Title: Tyr-Lys

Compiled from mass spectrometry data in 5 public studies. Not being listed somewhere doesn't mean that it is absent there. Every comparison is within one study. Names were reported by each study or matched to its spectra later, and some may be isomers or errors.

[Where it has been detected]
- head (Drosophila melanogaster): 1 study
- cultured cells (Eggerthella lenta): 1 study
- cultured cells (Fusobacterium nucleatum): 1 study
- cecal contents (Mus musculus): 1 study
- cecal contents (Mus musculus with Eggerthella lenta): 1 study
- large intestine contents (Mus musculus): 1 study
- large intestine contents (Mus musculus with Eggerthella lenta): 1 study
- small intestine contents (Mus musculus): 1 study
- small intestine contents (Mus musculus with Eggerthella lenta): 1 study
- cerebral cortex (Mus musculus): 1 study
- CD4+ T cells (Mus musculus): 1 study

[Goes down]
- in vitro differentiated CD4+ T cells from wild-type C57BL/6 mice; Th17 conditions vs no added cytokines, wild type: 1.9-fold (n=3)